Bos taurus EIF2S2 Eukaryotic translation initiation factor 2 subunit 2 [Q5E9D0]

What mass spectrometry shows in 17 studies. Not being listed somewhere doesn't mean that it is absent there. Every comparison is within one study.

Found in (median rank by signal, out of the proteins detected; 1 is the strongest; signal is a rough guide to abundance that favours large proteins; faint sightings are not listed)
- myoblasts: rank 580 of 4800 (1 study)
- blastocyst: rank 440 of 2200 (2 studies, 390 to 490)
- MDBK cells (Bos taurus with Caprine alphaherpesvirus 1): rank 600 of 3100 (1 study)
- rumen epithelium: rank 650 of 3000 (1 study)
- MDBK cells: rank 670 of 3100 (1 study)
- granulosa cells: rank 1100 of 4100 (1 study)
- testis: rank 1200 of 4400 (1 study)
- arcuate nucleus: rank 1200 of 4300 (1 study)
- endometrial epithelial cells: rank 850 of 1700 (1 study)
- anterior pituitary: rank 1400 of 3800 (1 study)
- cumulus cells: rank 1100 of 2100 (1 study)
- 4-6 cell embryo: rank 980 of 1600 (1 study)
- corpus luteum: rank 1000 of 1700 (1 study)
- 8-12 cell embryo: rank 1000 of 1600 (1 study)
- peripheral blood lymphocytes: rank 1200 of 1900 (1 study)
- kidney: rank 2200 of 5200 (1 study)
- submandibular gland: rank 1900 of 3100 (1 study)

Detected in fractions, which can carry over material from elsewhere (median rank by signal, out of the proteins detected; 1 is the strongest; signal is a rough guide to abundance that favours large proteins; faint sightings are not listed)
- uterine fluid, extracellular vesicles: rank 290 of 1200 (1 study)

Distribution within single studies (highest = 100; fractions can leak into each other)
- blastocyst 100, 8-12 cell embryo 27, 4-6 cell embryo 25

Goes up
- pools of 4 in vivo-developed embryos from Holstein donor cows; blastocyst vs 8-12 cell stage: 5-fold (n=4)

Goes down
- corpus luteum of German Fleckvieh dairy cows; pregnancy month >7 vs month 1-2: 1.8-fold (n=8)
- primary bovine myoblast lines derived from skeletal muscle and expanded in culture; conventional differentiation medium vs undifferentiated myoblasts in myoblast medium: 1.6-fold (n=2)